HexCer 18:0;O2/24:1

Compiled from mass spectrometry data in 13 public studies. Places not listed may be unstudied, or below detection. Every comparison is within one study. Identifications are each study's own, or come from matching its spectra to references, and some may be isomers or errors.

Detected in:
  blood plasma (Homo sapiens) — 2 studies
  basal ganglia (Mus musculus) — 2 studies
  cerebellum (Mus musculus) — 2 studies
  hypothalamus (Mus musculus) — 2 studies
  medulla (Mus musculus) — 2 studies
  midbrain (Mus musculus) — 2 studies
  pons (Mus musculus) — 2 studies
  thalamus (Mus musculus) — 2 studies
  liver (Homo sapiens) — 1 study
  urine (Homo sapiens) — 1 study
  superior frontal white matter (Homo sapiens) — 1 study
  superior parietal white matter (Homo sapiens) — 1 study
  RAW264.7 cells (Mus musculus) — 1 study
  cerebral cortex (Mus musculus) — 1 study
  hippocampus (Mus musculus) — 1 study
  olfactory bulb (Mus musculus) — 1 study
  blood plasma (Mus musculus) — 1 study
  inguinal adipose tissue (Mus musculus) — 1 study
  liver (Mus musculus) — 1 study
  liver tumor (Mus musculus) — 1 study
  CD8+ T cells (Mus musculus) — 1 study
  bone marrow-derived macrophages (Mus musculus) — 1 study
  optic tectum (Xenopus laevis) — 1 study

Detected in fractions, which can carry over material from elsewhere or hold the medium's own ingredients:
  SK-MEL-28 cells, extracellular vesicles (Homo sapiens) — 1 study
  RAW264.7 cells, dense microsomes (Mus musculus) — 1 study
  RAW264.7 cells, mitochondria (Mus musculus) — 1 study
  RAW264.7 cells, nucleus (Mus musculus) — 1 study
  RAW264.7 cells, plasma membrane (Mus musculus) — 1 study

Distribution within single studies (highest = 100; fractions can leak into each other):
  Mus musculus: medulla 100, pons 87, cerebellum 50, thalamus 49, down to hippocampus 16

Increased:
  LPS plus IFNγ vs untreated, in bone marrow-derived macrophages from mice: 7.4x (n=4)

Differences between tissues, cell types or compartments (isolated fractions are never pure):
  cerebellum vs cerebral cortex, in brain regions of 92-week-old wild-type C57BL/6N mice: 2.2x higher (n=16)